# PSMD5 26S proteasome non-ATPase regulatory subunit 5 in Bos taurus

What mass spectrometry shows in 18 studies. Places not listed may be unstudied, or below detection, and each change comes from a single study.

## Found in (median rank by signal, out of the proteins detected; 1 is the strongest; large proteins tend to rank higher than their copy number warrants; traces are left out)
- submandibular gland — rank 310 of 3100 (1 study)
- granulosa cells — rank 420 of 4100 (1 study)
- rumen epithelium — rank 420 of 3000 (1 study)
- anterior pituitary — rank 600 of 3800 (1 study)
- kidney — rank 790 of 5200 (1 study)
- endometrial epithelial cells — rank 680 of 1700 (1 study)
- oocytes — rank 510 of 840 (1 study)
- 8-12 cell embryo — rank 710 of 1600 (1 study)
- testis — rank 1200 of 4400 (1 study)
- corpus luteum — rank 780 of 1700 (1 study)
- MDBK cells — rank 1200 of 3100 (1 study)
- myoblasts — rank 1500 of 4800 (1 study)
- MDBK cells (Bos taurus with Caprine alphaherpesvirus 1) — rank 1200 of 3100 (1 study)
- arcuate nucleus — rank 1600 of 4300 (1 study)
- blastocyst — rank 1200 of 2200 (2 studies, 980 to 1400)
- embryo — rank 1100 of 1700 (1 study)
- milk somatic cells — rank 1000 of 1500 (1 study)
- sperm — rank 1500 of 2500 (1 study)

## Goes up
- heat inactivation after EV depletion vs no heat inactivation [small extracellular vesicles isolated by ultracentrifugation from foetal bovine serum]: 1.6× (n=3)
- heat inactivation after EV depletion vs heat inactivation before EV depletion [small extracellular vesicles isolated by ultracentrifugation from foetal bovine serum]: 2.1× (n=3)